ATP synthase subunit gamma, mitochondrial (LOC107887098), Gossypium hirsutum

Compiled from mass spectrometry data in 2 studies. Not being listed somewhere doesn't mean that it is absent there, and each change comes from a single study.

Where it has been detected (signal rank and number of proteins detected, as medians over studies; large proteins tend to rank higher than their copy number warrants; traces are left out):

• mature pollen — no. 510 of 4400 (1 study)
• anther — no. 510 of 3100 (1 study)
• pollen — no. 320 of 810 (1 study)
• pollen, tetrad stage — no. 880 of 4400 (1 study)
• pollen, binucleate microspore stage — no. 1100 of 4500 (1 study)
• pollen, uninucleate microspore stage — no. 1100 of 4400 (1 study)
• leaf — no. 930 of 3000 (1 study)